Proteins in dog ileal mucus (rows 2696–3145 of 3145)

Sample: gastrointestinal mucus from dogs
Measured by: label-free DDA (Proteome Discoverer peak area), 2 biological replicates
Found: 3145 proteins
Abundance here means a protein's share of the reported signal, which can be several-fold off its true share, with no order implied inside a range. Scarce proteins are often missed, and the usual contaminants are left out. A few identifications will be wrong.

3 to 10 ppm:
Gene name	Accession	Name
A0A5F4BXU9	A0A5F4BXU9	Uncharacterized protein
A0A5F4CVK3	A0A5F4CVK3	PNP_UDP_1 domain-containing protein
AGO2	A0A5F4DIH6	Protein argonaute-2
AIF1	J9P4M9	Allograft inflammatory factor 1
ANKS1A	A0A5F4D6K3	Ankyrin repeat and sterile alpha motif domain containing 1A
ASH2L	A0A5F4CEF4	ASH2 like, histone lysine methyltransferase complex subunit
ATP8B4	F1PJA4	Phospholipid-transporting ATPase
BCAS1	A0A5F4DAS8	Breast carcinoma amplified sequence 1
BOLA2B	A0A5F4DI76	Uncharacterized protein
CARS1	A0A5F4BS01	Cysteinyl-tRNA synthetase
CBX5	E2QYK6	Chromobox 5
CCDC6	A0A5F4BYY0	Coiled-coil domain containing 6
CCP110	F1PGW5	Centriolar coiled-coil protein 110
CDK18	F1PBY2	Cyclin dependent kinase 18
CERS5	A0A5F4DAV8	Ceramide synthase 5
CLPP	A0A5F4BST7	ATP-dependent Clp protease proteolytic subunit
CNKSR1	A0A5F4DM24	Connector enhancer of kinase suppressor of Ras 1
COQ5	E2RF28	2-methoxy-6-polyprenyl-1,4-benzoquinol methylase, mitochondrial
CPSF7	E2R0Y4	Cleavage and polyadenylation specific factor 7
DYNC1LI2	J9PBH6	Dynein light intermediate chain
EFNB2	A0A5F4CKG9	Ephrin B2
EXOC3L4	E2RPM1	Exocyst complex component 3 like 4
F1PEQ3	F1PEQ3	Ig-like domain-containing protein
F1PM00	F1PM00	Uncharacterized protein
FRK	F1PR52	Tyrosine-protein kinase
GDE1	E2RG53	Glycerophosphodiester phosphodiesterase 1
GOLGA2	A0A5F4C0Z8	Uncharacterized protein
GRAMD1C	J9P595	GRAM domain containing 1C
GSK3A	A0A5F4CTJ0	Protein kinase domain-containing protein
HDHD2	F1PKZ7	Haloacid dehalogenase like hydrolase domain containing 2
HECTD1	E2RGH9	HECT domain E3 ubiquitin protein ligase 1
HNRNPLL	A0A5F4CEQ0	Heterogeneous nuclear ribonucleoprotein L like
KCNA10	J9P8P1	Potassium voltage-gated channel subfamily A member 10
LAMA3	A0A5F4DCI2	Laminin subunit alpha 3
LCK	E2R589	Tyrosine-protein kinase
LOC100856005	H9GW85	DH domain-containing protein
MAGED2	A0A5F4CUA4	MAGE family member D2
MCM2	A0A5F4CB65	DNA helicase
MCM5	F1P8U8	DNA helicase
MFAP1	E2RMM3	Microfibril associated protein 1
MICOS13	E2QZA1	MICOS complex subunit MIC13
MRPL16	J9NVJ0	Ribosomal_L16 domain-containing protein
MRPL35	E2R757	Mitochondrial ribosomal protein L35
MTPAP	E2RCU9	Mitochondrial poly(A) polymerase
NEK7	A0A5F4CY21	NIMA related kinase 7
NUDCD1	A0A5F4D6A2	NudC domain containing 1
NUDT12	A0A5F4CDH4	Nudix hydrolase 12
NUP85	A0A5F4D0T9	Nuclear pore complex protein Nup85
OGT	A0A5F4BRZ4	O-linked N-acetylglucosamine (GlcNAc) transferase
PFDN5	E2RC92	Uncharacterized protein
PIGN	A0A5F4D3K6	Phosphatidylinositol glycan anchor biosynthesis class N
PKN2	F1PHU4	Protein kinase N2
POGLUT3	E2RBX6	Protein O-glucosyltransferase 3
PPAT	E2RF42	Amidophosphoribosyltransferase
PSMB7	E2RPC6	Proteasome subunit beta
QRICH1	E2QUD6	Glutamine rich 1
RPL28	E2R0A6	Ribosomal protein L28
RPS21	E2RCL4	40S ribosomal protein S21
SCARB1	A0A5F4BSP3	Scavenger receptor class B member 1
SDF2	J9P9R6	Stromal cell derived factor 2
SERPINB8	F1PIV3	Serpin family B member 8
SHFL	E2RGC2	Shiftless antiviral inhibitor of ribosomal frameshifting
SIGMAR1	J9P813	Sigma non-opioid intracellular receptor 1
SNX17	E2RFE5	Sorting nexin 17
SPTBN2	A0A5F4C3R6	Spectrin beta chain
SQLE	A0A5F4CQ04	Squalene epoxidase
STAM	E2RN50	Signal transducing adaptor molecule
TBCC	E2RDK4	Tubulin folding cofactor C
THOC2	J9PB31	THO complex 2
THOC3	A0A5F4DKR8	THO complex 3
TLE3	F1PKX6	TLE family member 3, transcriptional corepressor
TMEM106B	F1PLM7	Transmembrane protein 106B
TMEM181	J9P523	Transmembrane protein 181
TRADD	E2REX3	TNFRSF1A associated via death domain
TRAPPC4	E2RSA9	Trafficking protein particle complex subunit
UCHL5	A0A5F4DD83	Ubiquitin carboxyl-terminal hydrolase
VPS36	E2QV84	Vacuolar protein sorting 36 homolog
WBP2	A0A5F4CMZ5	WW domain binding protein 2
WDR11	F1PUH1	WD repeat domain 11
WWP2	A0A5F4C7A5	E3 ubiquitin-protein ligase
XPO4	J9P881	Exportin 4
YME1L1	A0A5F4CTC9	YME1 like 1 ATPase

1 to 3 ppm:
Gene	Accession	Description
A0A5F4BU15	A0A5F4BU15	Uncharacterized protein
A0A5F4CFP8	A0A5F4CFP8	C-type lectin domain-containing protein
A0A5F4CIT6	A0A5F4CIT6	Uncharacterized protein
A0A5F4CMT5	A0A5F4CMT5	AA_permease_C domain-containing protein
A0A5F4CWD2	A0A5F4CWD2	Uncharacterized protein
A0A5F4DJ18	A0A5F4DJ18	Ig-like domain-containing protein
ABCG5	A0A5F4BQ43	ATP binding cassette subfamily G member 5
ABR	A0A5F4CMF8	ABR activator of RhoGEF and GTPase
ACAP2	F1PAC1	ArfGAP with coiled-coil, ankyrin repeat and PH domains 2
ACBD3	F1Q2J7	Acyl-CoA binding domain containing 3
ACBD5	A0A5F4CZ05	Acyl-CoA-binding domain-containing protein 5
ACSF3	A0A5F4C6I6	Acyl-CoA synthetase family member 3
ACTL6B	E2RCX1	Actin like 6B
ACTR10	E2RLP1	Actin related protein 10
ADGRG7	F1PQW8	Adhesion G protein-coupled receptor G7
AKAP9	A0A5F4C6R6	A-kinase anchoring protein 9
ALDH4A1	J9P2L3	Multifunctional fusion protein
AMPD2	E2R3Y5	Adenosine monophosphate deaminase 2
ANKMY2	E2QXS6	Ankyrin repeat and MYND domain containing 2
APPL2	A0A5F4D2V9	Adaptor protein, phosphotyrosine interacting with PH domain and leucine zipper 2
ARFGEF2	E2QVB0	ADP ribosylation factor guanine nucleotide exchange factor 2
ARHGEF12	A0A5F4CR82	Rho guanine nucleotide exchange factor 12
ARMCX3	E2RJG1	Armadillo repeat containing X-linked 3
ATG16L1	A0A5F4CWF5	Autophagy related 16 like 1
ATG5	F6V678	Autophagy protein 5
ATG7	F1PI66	Autophagy related 7
ATL3	F1PU09	Atlastin GTPase 3
ATP6V0A2	E2R360	V-type proton ATPase subunit a
ATPAF1	F1PPF5	ATP synthase mitochondrial F1 complex assembly factor 1
AVL9	F1Q1F8	AVL9 cell migration associated
AZGP1	F1PDJ7	Ig-like domain-containing protein
BAP1	E2RGF2	BRCA1 associated protein 1
BCAR1	A0A5F4CAP1	BCAR1 scaffold protein, Cas family member
BCLAF1	F6XCS5	BCL2 associated transcription factor 1
BCS1L	E2RE50	BCS1 homolog, ubiquinol-cytochrome c reductase complex chaperone
BIN1	A0A5F4CD43	Bridging integrator 1
BNIP1	E2QRY7	BCL2 interacting protein 1
C5orf34	E2RML0	Chromosome 5 open reading frame 34
C7	A0A5F4CCV6	Complement C7
CA8	A0A5F4DB84	Carbonic anhydrase
CARD19	F1PMA9	Caspase recruitment domain family member 19
CARM1	A0A5F4D6D3	Coactivator associated arginine methyltransferase 1
CASP3	A0A5S6CGB2	Caspase-3
CCAR1	A0A5F4D190	Cell division cycle and apoptosis regulator 1
CCDC134	E2RRS6	Coiled-coil domain containing 134
CDC73	A0A5F4DJ29	Cell division cycle 73
CDCP1	A0A5F4CEY2	CUB domain containing protein 1
CDKN2AIP	F1PWX8	CDKN2A interacting protein
CHERP	E2RHU5	Calcium homeostasis endoplasmic reticulum protein
CKAP5	E2RSW0	Cytoskeleton associated protein 5
CLCC1	A0A5F4CZH1	Chloride channel CLIC like 1
CMTR1	A0A5F4CDU8	Cap methyltransferase 1
CNNM4	A0A5F4D5Y7	Cyclin and CBS domain divalent metal cation transport mediator 4
COG2	F1P8W5	Component of oligomeric golgi complex 2
COMMD1	J9NWH6	COMM domain-containing protein 1
COQ8A	E2QXA2	Coenzyme Q8A
CPPED1	J9NVX5	Calcineurin like phosphoesterase domain containing 1
CPSF2	E2R496	Cleavage and polyadenylation specificity factor subunit 2
CRNKL1	F1PYE9	Crooked neck pre-mRNA splicing factor 1
CSDE1	A0A5F4CES0	Cold shock domain containing E1
CTNNBL1	A0A5F4CIC1	Catenin beta like 1
CTR9	E2R0D1	CTR9 homolog, Paf1/RNA polymerase II complex component
CTSB	E2R6Q7	Cathepsin B
CWC22	E2RIF6	CWC22 spliceosome associated protein homolog
CWF19L1	E2RJE9	CWF19 like 1, cell cycle control
CYB5R1	E2RF18	NADH-cytochrome b5 reductase
DCTN6	F1PXZ8	Dynactin subunit 6
DDX60	A0A5F4CW96	DExD/H-box helicase 60
DHODH	A0A5F4D1U7	Dihydroorotate dehydrogenase (quinone), mitochondrial
DHPS	E2RRL4	Deoxyhypusine synthase
DIAPH2	F1Q1Q1	Diaphanous related formin 2
DICER1	A0A5F4CL33	Dicer 1, ribonuclease III
DIS3	A0A5F4C0Q6	DIS3 homolog, exosome endoribonuclease and 3'-5' exoribonuclease
DLGAP4	A0A5F4CPK0	DLG associated protein 4
DNAJB1	E2R9D7	DnaJ heat shock protein family (Hsp40) member B1
DNAJC10	A0A5F4DF23	DnaJ heat shock protein family (Hsp40) member C10
DNAJC11	A0A5F4CT34	DnaJ heat shock protein family (Hsp40) member C11
DNAJC8	E2QRU0	DnaJ heat shock protein family (Hsp40) member C8
DOCK2	F1P907	Dedicator of cytokinesis 2
DOCK6	A0A5F4C331	Dedicator of cytokinesis 6
DOP1B	A0A5F4BQ37	DOP1 leucine zipper like protein B
E2QUU8	E2QUU8	Ig-like domain-containing protein
EEA1	J9P2D7	Early endosome antigen 1
EFNB1	E2QSB5	Ephrin B1
EFR3A	A0A5F4D4H7	EFR3 homolog A
EHBP1L1	F1P7S2	EH domain binding protein 1 like 1
EHD2	F1PNP7	EH domain containing 2
EML3	E2R680	EMAP like 3
ENOPH1	A0A5F4CR57	Enolase-phosphatase E1
ERGIC3	E2QW07	ERGIC and golgi 3
EXOC4	A0A5F4CK85	Exocyst complex component 4
EXOC7	E2RK45	Exocyst complex component 7
EXOC8	E2R5F1	Exocyst complex component 8
F1PUL8	F1PUL8	Uncharacterized protein
F6V040	F6V040	AA_permease_C domain-containing protein
FAF1	E2RRM1	Fas associated factor 1
FAM114A1	E2R0S9	Family with sequence similarity 114 member A1
FERMT2	F1PFB4	Fermitin family member 2
FGFBP1	E2RLM9	Fibroblast growth factor binding protein 1
FGGY	A0A5F4BQK7	FGGY carbohydrate kinase domain containing
FKBP15	A0A5F4DHQ2	Peptidylprolyl isomerase
FLOT1	E2QSE3	Flotillin
FMR1	A0A5F4CLX7	Fragile X mental retardation 1
FUBP3	F1PEW1	Far upstream element binding protein 3
FUT4	F1PRB6	Fucosyltransferase 4
FYCO1	E2RQ44	FYVE and coiled-coil domain containing 1
GAB1	F1P7F6	GRB2 associated binding protein 1
GADD45GIP1	E2QUD5	GADD45G interacting protein 1
GALNT3	E2QY58	Polypeptide N-acetylgalactosaminyltransferase
GALNT5	F1PV81	Polypeptide N-acetylgalactosaminyltransferase
GAPVD1	E2RA13	GTPase activating protein and VPS9 domains 1
GBA2	J9P6J8	Glucosylceramidase beta 2
GBP6	E2R9Y4	Guanylate binding protein family member 6
GCA	F1PJS2	Grancalcin
GID8	E2RM72	GID complex subunit 8 homolog
GLYATL3	E2R0U2	Glycine-N-acyltransferase like 3
GORASP2	E2RHJ7	Golgi reassembly stacking protein 2
GPR89A	E2R506	Uncharacterized protein
GPX1	F6XH46	Glutathione peroxidase
GRAP2	E2RAT0	GRB2 related adaptor protein 2
GRIPAP1	A0A5F4CUI5	GRIP1 associated protein 1
GRTP1	F1Q196	Growth hormone regulated TBC protein 1
GTF2F1	F1PUL5	Transcription initiation factor IIF subunit alpha
GYS1	A0A5F4CKE4	Glycogen [starch] synthase
H9GW50	H9GW50	AA_permease_C domain-containing protein
HARS2	A0A5F4BRS0	Histidyl-tRNA synthetase 2, mitochondrial
HECTD3	A0A5F4C204	HECT domain E3 ubiquitin protein ligase 3
HID1	F1PV04	HID1 domain containing
HOOK1	F6Y057	Hook microtubule tethering protein 1
HSD17B2	F1PE36	Hydroxysteroid 17-beta dehydrogenase 2
HSD3B7	E2QS16	Hydroxy-delta-5-steroid dehydrogenase, 3 beta- and steroid delta-isomerase 7
HUWE1	A0A5F4C0N2	HECT, UBA and WWE domain containing E3 ubiquitin protein ligase 1
IDO1	E2R1E8	Indoleamine 2,3-dioxygenase 1
IMPDH2	F6UXI8	Inosine-5'-monophosphate dehydrogenase
INPP5D	A0A5F4BTN4	Inositol polyphosphate-5-phosphatase D
INPPL1	A0A5F4D910	Inositol polyphosphate phosphatase like 1
ITIH1	A0A5F4BVZ3	Inter-alpha-trypsin inhibitor heavy chain 1
ITIH4	H9GWY1	Inter-alpha-trypsin inhibitor heavy chain 4
IYD	E2R3F8	Iodotyrosine deiodinase
KDM1A	E2RNL9	Lysine-specific histone demethylase
KDM3B	A0A5F4C9S0	Lysine demethylase 3B
KIF1C	F6XRW3	Kinesin family member 1C
KIF2A	J9P9X3	Kinesin-like protein
LAMB3	F1PFM5	Laminin subunit beta 3
LANCL2	F1PEY8	LanC like 2
LCMT1	J9P9V1	Leucine carboxyl methyltransferase 1
LDLR	A0A5F4D8A3	Low density lipoprotein receptor
LEO1	J9NW22	LEO1 homolog, Paf1/RNA polymerase II complex component
LMTK2	F1PTV5	Lemur tyrosine kinase 2
LOC102155200	A0A5S6DQF4	Ferritin
LOC610614	J9P970	Uncharacterized protein
LPCAT2	A0A5F4CGX0	Lysophosphatidylcholine acyltransferase 2
LRRC40	F1P6U7	Leucine rich repeat containing 40
LRRC57	F1PZU7	Uncharacterized protein
LSP1	A0A5F4C8K1	Lymphocyte specific protein 1
LUM	E2R416	Lumican
MACROD1	A0A5F4DH46	Mono-ADP ribosylhydrolase 1
MAN2C1	A0A5F4CC03	Mannosidase alpha class 2C member 1
MAP2K6	E2R7W7	Mitogen-activated protein kinase kinase 6
MAP4	A0A5K1V960	Microtubule-associated protein
MARCHF5	E2RIR8	Membrane associated ring-CH-type finger 5
MARCKS	A0A5F4DDG2	Myristoylated alanine rich protein kinase C substrate
MAVS	E2R3V7	Mitochondrial antiviral signaling protein
MCM4	A0A5F4DE45	DNA helicase
MIA2	A0A5F4CFR0	SH3 domain-containing protein
MIER1	J9NW06	MIER1 transcriptional regulator
MMGT1	A0A5F4CMF4	Uncharacterized protein
MOV10	F1P7T4	Mov10 RISC complex RNA helicase
MRE11	A0A5F4C2Y4	Double-strand break repair protein
MRPL13	E2RT81	Mitochondrial ribosomal protein L13
MRPL19	E2R077	Mitochondrial ribosomal protein L19
MRPL43	E2RN98	Mitochondrial ribosomal protein L43
MRPL49	E2RSI0	Mitochondrial ribosomal protein L49
MRPL50	J9P5S7	Mitochondrial ribosomal protein L50
MRPL9	F1PJ57	RIBOSOMAL_L9 domain-containing protein
MRPS18B	E2R2K6	Mitochondrial ribosomal protein S18B
MRPS27	E2R5P9	Mitochondrial ribosomal protein S27
MRPS28	F6XC21	Mitochondrial ribosomal protein S28
MST1R	A0A5F4DBH5	Macrophage stimulating 1 receptor
MTA3	A0A5F4CSI7	Metastasis associated 1 family member 3
MTCH1	E2QUD3	Mitochondrial carrier 1
MYCBP	J9P9G9	Uncharacterized protein
MYO5A	J9NTT5	Myosin VA
NBEAL1	E2RM94	Neurobeachin like 1
NDOR1	A0A5F4DGA4	NADPH-dependent diflavin oxidoreductase 1
NDRG3	A0A5F4D1A9	NDRG family member 3
NDUFAF4	J9P5B7	NADH:ubiquinone oxidoreductase complex assembly factor 4
NGLY1	F1PRF1	N-glycanase 1
NMI	E2R945	N-myc and STAT interactor
NPC1	A0A5F4CVI0	NPC intracellular cholesterol transporter 1
NQO2	F1PN25	N-ribosyldihydronicotinamide:quinone reductase 2
NTAN1	F1PPS3	N-terminal asparagine amidase
NUAK2	F1PEE7	NUAK family kinase 2
NUDT9	E2RPH0	Nudix hydrolase 9
NUP188	F1PCA6	Nucleoporin 188
NUP214	F1PFL8	Nucleoporin 214
NUP37	E2R488	Nucleoporin 37
OARD1	E2RDL6	O-acyl-ADP-ribose deacylase 1
OS9	A0A5F4C557	OS9 endoplasmic reticulum lectin
OTUD7A	A0A5F4C8W4	OTU deubiquitinase 7A
P4HA2	F1PTP6	Prolyl 4-hydroxylase subunit alpha 2
PARD3	A0A5F4D5E2	Par-3 family cell polarity regulator
PARD3B	F1PUY2	Par-3 family cell polarity regulator beta
PDPK1	A0A5F4CRF8	3-phosphoinositide dependent protein kinase 1
PECR	E2RMB1	Peroxisomal trans-2-enoyl-CoA reductase
PI4KA	F1PMC5	Phosphatidylinositol 4-kinase alpha
PIP4K2C	F1PA10	Phosphatidylinositol-5-phosphate 4-kinase type 2 gamma
PLCB4	A0A5F4CWM5	1-phosphatidylinositol 4,5-bisphosphate phosphodiesterase
PLD1	A0A5F4DAR8	Phospholipase
PLPBP	E2R210	Pyridoxal phosphate homeostasis protein
PLXNB1	A0A5F4CI70	Plexin B1
POLR2G	F1PT38	RNA polymerase II subunit G
POLR2H	A0A5F4DHW0	RNA polymerase II subunit H
PPIG	J9PAE8	Peptidylprolyl isomerase G
PPME1	E2RKQ0	Protein phosphatase methylesterase 1
PPP1R11	E2RAW7	Protein phosphatase 1 regulatory inhibitor subunit 11
PPP4R1	A0A5F4CUI8	Protein phosphatase 4 regulatory subunit 1
PRKCI	A0A5F4C0Z0	Protein kinase C
PTP4A1	A0A5F4CSE7	Protein tyrosine phosphatase 4A1
PTP4A2	E2R341	Protein tyrosine phosphatase 4A2
PTPN1	F1Q1Z8	Tyrosine-protein phosphatase non-receptor type
PTPN23	J9P9Q0	Protein tyrosine phosphatase non-receptor type 23
PTPRH	J9P2Q4	Protein tyrosine phosphatase receptor type H
PYCR3	E2RM35	Pyrroline-5-carboxylate reductase
RAB11FIP1	A0A5F4C7Q2	RAB11 family interacting protein 1
RAB22A	F1P864	Ras-related protein Rab-22A
RABGGTA	F1PIE1	Rab geranylgeranyltransferase subunit alpha
RALGAPA2	A0A5F4D5L0	Ral GTPase activating protein catalytic alpha subunit 2
RBM3	E2R771	RNA binding motif protein 3
RPL29	F1PZD9	60S ribosomal protein L29
RRAGC	E2QY04	Ras related GTP binding C
SAMD9L	J9PAU4	Sterile alpha motif domain containing 9 like
SCFD2	A0A5F4CU45	Sec1 family domain containing 2
SCGN	E2QXP2	Secretagogin, EF-hand calcium binding protein
SCYL2	E2RHE6	SCY1 like pseudokinase 2
SEC16B	J9NRS9	Protein transport protein sec16
SELENOO	A0A5F4DBV3	Selenoprotein O
SEPTIN1	F1PGQ6	Septin 1
SF3B2	A0A5F4C2N2	Splicing factor 3b subunit 2
SF3B4	E2R5T2	Splicing factor 3b subunit 4
SH3GLB1	F1PCM9	SH3 domain containing GRB2 like, endophilin B1
SHC1	A0A5F4DES7	SHC adaptor protein 1
SIAE	F1PXN3	Sialic acid acetylesterase
SLC12A7	F1PKH1	Solute carrier family 12 member 7
SLC30A6	F1PPK7	Solute carrier family 30 member 6
SLC33A1	E2RTD2	Solute carrier family 33 member 1
SLC36A1	A0A5F4CX04	Solute carrier family 36 member 1
SLC39A14	A0A5F4BX70	Solute carrier family 39 member 14
SLC9A1	F1PID1	Sodium/hydrogen exchanger
SLITRK1	J9NXX8	SLIT and NTRK like family member 1
SLMAP	A0A5F4BPT7	Sarcolemma associated protein
SMAD2	A0A5F4CVU9	Mothers against decapentaplegic homolog
SMARCB1	E2RMD3	SWI/SNF-related matrix-associated actin-dependent regulator of chromatin subfamily B member 1
SMC4	E2RCX4	Structural maintenance of chromosomes protein
SMPD2	E2RQN3	Sphingomyelin phosphodiesterase 2
SMPDL3B	F6ULX5	Acid sphingomyelinase-like phosphodiesterase
SNX6	F1PFD0	Sorting nexin
SNX7	A0A5F4DA53	Sorting nexin 7
SOS1	A0A5F4C4S3	SOS Ras/Rac guanine nucleotide exchange factor 1
SRRM2	A0A5F4CHN1	Serine/arginine repetitive matrix 2
STK38	E2RA10	Non-specific serine/threonine protein kinase
STMN1	J9NVP2	Stathmin
STRN3	J9P4U1	Striatin 3
SUPV3L1	F1PNI9	Suv3 like RNA helicase
SYNE1	J9P7I2	Spectrin repeat containing nuclear envelope protein 1
TACC2	F1PV31	Transforming acidic coiled-coil containing protein 2
TBCB	E2QYN0	Tubulin folding cofactor B
TBCE	E2R3S9	Tubulin folding cofactor E
TC2N	A0A5F4C6T6	Tandem C2 domains, nuclear
TFCP2	A0A5F4CIR8	Transcription factor CP2
THOC5	A0A5F4C7D9	THO complex 5
TMCC3	F1PX00	Transmembrane and coiled-coil domain family 3
TMEM30A	A0A5F4DFG7	Cell cycle control protein
TMF1	A0A5F4DGZ6	TATA element modulatory factor 1
TNS1	E2RL77	Tensin 1
TNS3	A0A5F4CBR1	Tensin 3
TOR1AIP2	J9PB64	Torsin 1A interacting protein 2
TRAPPC11	A0A5F4DBR4	Trafficking protein particle complex 11
TRAPPC9	E2RLE0	Trafficking protein particle complex 9
TREH	J9P3W1	Trehalase
TRIM14	F1PSY9	Tripartite motif containing 14
TRPC5	F1PA53	Transient receptor potential cation channel subfamily C member 5
TTC37	F1Q2K9	Tetratricopeptide repeat domain 37
TUBGCP2	J9P5U2	Gamma-tubulin complex component
UBAP2L	A0A5F4CXZ5	Ubiquitin associated protein 2 like
UBP1	A0A5F4BV85	Upstream binding protein 1
UBTF	A0A5F4BUV2	Upstream binding transcription factor
UFSP2	A0A5F4DG31	UFM1 specific peptidase 2
UROD	A0A5F4CCS9	Uroporphyrinogen decarboxylase
USP11	J9PB02	Ubiquitin carboxyl-terminal hydrolase 11
USP19	F1PF24	Ubiquitin specific peptidase 19
USP4	A0A5F4DB17	Ubiquitin carboxyl-terminal hydrolase
VPS26C	A0A5F4CQA7	VPS26 endosomal protein sorting factor C
VRK3	A0A5F4C6N6	VRK serine/threonine kinase 3
VWA8	A0A5F4D2D8	von Willebrand factor A domain containing 8
WASHC1	E2QXP1	WASH complex subunit 1
WNK1	A0A5F4C626	WNK lysine deficient protein kinase 1
YIPF3	E2RH62	Yip1 domain family member 3
YTHDF3	E2QUQ8	YTH N6-methyladenosine RNA binding protein 3

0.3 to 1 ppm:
Gene	Accession	Protein
AARS2	A0A5F4DMV1	Alanyl-tRNA synthetase 2, mitochondrial
ALG2	F6X6I6	ALG2 alpha-1,3/1,6-mannosyltransferase
ARIH1	J9NWH8	RBR-type E3 ubiquitin transferase
ARMH3	A0A5F4CDM9	Armadillo like helical domain containing 3
ATP6AP1	A0A5F4CCB2	ATPase H+ transporting accessory protein 1
BFAR	F6XV32	Bifunctional apoptosis regulator
BIRC4	Q38IV1	Baculoviral IAP-repeat containing protein 4
C1GALT1C1	E2RMM2	C1GALT1 specific chaperone 1
CCDC90B	E2RGG1	Coiled-coil domain containing 90B
CNOT9	E2RJY4	CCR4-NOT transcription complex subunit 9
COG5	F1P834	Component of oligomeric golgi complex 5
COPS7B	A0A5F4CDI5	COP9 signalosome subunit 7B
CSNK1G3	J9P9W3	Casein kinase 1 gamma 3
CSTF1	E2QUB3	Cleavage stimulation factor subunit 1
CTDSP1	E2RFB6	CTD small phosphatase 1
DCAF11	A0A5F4C2A8	DDB1- and CUL4-associated factor 11
DCAF8	A0A5F4D864	DDB1 and CUL4 associated factor 8
DUOX1	A0A5F4CK32	Dual oxidase 1
DYRK1A	A0A5F4BQ19	Dual specificity tyrosine phosphorylation regulated kinase 1A
EPB41L1	A0A5F4C977	Erythrocyte membrane protein band 4.1 like 1
ERGIC1	A0A5F4CAL6	Endoplasmic reticulum-golgi intermediate compartment 1
F1PIN6	F1PIN6	Calmodulin
F6Y5M8	F6Y5M8	tRNA_edit domain-containing protein
FAT1	A0A5F4BVF0	FAT atypical cadherin 1
FDXR	A0A5F4D5X7	NADPH:adrenodoxin oxidoreductase, mitochondrial
GEMIN5	J9P2W5	Gem nuclear organelle associated protein 5
GIGYF2	J9P2G6	GRB10 interacting GYF protein 2
HELZ2	E2RBM4	Helicase with zinc finger 2
INPP5K	F1Q143	Inositol polyphosphate-5-phosphatase K
JAK1	F1PIY7	Tyrosine-protein kinase
KIFBP	E2QTI7	KIF1 binding protein
LOC608697	A0A5F4CMI3	Uncharacterized protein
MCM7	A0A5F4DDC3	DNA replication licensing factor MCM7
MGAT4B	A0A5F4CQE7	Alpha-1,3-mannosyl-glycoprotein 4-beta-N-acetylglucosaminyltransferase B
MVD	E2QYJ9	Diphosphomevalonate decarboxylase
NAA25	E2RS42	N(alpha)-acetyltransferase 25, NatB auxiliary subunit
NMRAL1	E2R512	NmrA like redox sensor 1
NRDC	A0A5F4CD56	Nardilysin convertase
NUP98	A0A5F4D602	Nucleoporin 98
OXSM	E2R866	3-oxoacyl-[acyl-carrier-protein] synthase, mitochondrial
PDE6D	A0A5F4BUD4	Retinal rod rhodopsin-sensitive cGMP 3',5'-cyclic phosphodiesterase subunit delta
PLCH1	F1PBG1	Phosphoinositide phospholipase C
PML	A0A5F4C0D9	Promyelocytic leukemia
PRPF3	E2R4I0	Pre-mRNA processing factor 3
PTPN2	F1PLF3	Tyrosine-protein phosphatase non-receptor type
SCYL1	J9NZ80	SCY1 like pseudokinase 1
SEC24D	A0A5F4CPU3	SEC24 homolog D, COPII coat complex component
SEL1L3	A0A5F4CH56	SEL1L family member 3
SERPIND1	E2RLN1	Serpin family D member 1
SIRT5	A0A5F4BYI6	NAD-dependent protein deacylase sirtuin-5, mitochondrial
SLC5A4	J9NV12	Solute carrier family 5 member 4
SPTB	F1Q253	Spectrin beta chain
STYK1	F1PAC4	Serine/threonine/tyrosine kinase 1
SUN2	J9NSY5	Sad1 and UNC84 domain containing 2
SYAP1	E2RQL3	Synapse associated protein 1
TBC1D5	J9P4S1	TBC1 domain family member 5
TBK1	E2R4G3	TANK binding kinase 1
THRAP3	A0A5F4CID9	Thyroid hormone receptor associated protein 3
TRAPPC10	F1PS37	Uncharacterized protein
TRAPPC13	A0A5F4DJ10	Trafficking protein particle complex 13
TRIP10	F1PIY8	Thyroid hormone receptor interactor 10
WDR13	F6Y689	WD repeat domain 13
WIZ	E2QX45	Uncharacterized protein
ZADH2	E2R136	Zinc binding alcohol dehydrogenase domain containing 2

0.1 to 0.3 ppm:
Gene	Accession	Protein
CDR2	F1PG79	Cerebellar degeneration related protein 2
NID2	A0A5F4DCA7	Nidogen 2
PPIP5K1	F1P7V8	Inositol hexakisphosphate and diphosphoinositol-pentakisphosphate kinase
UBR1	A0A5F4DJ66	E3 ubiquitin-protein ligase

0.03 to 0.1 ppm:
Gene	Accession	Name
DNAJA4	F1PP91	DnaJ heat shock protein family (Hsp40) member A4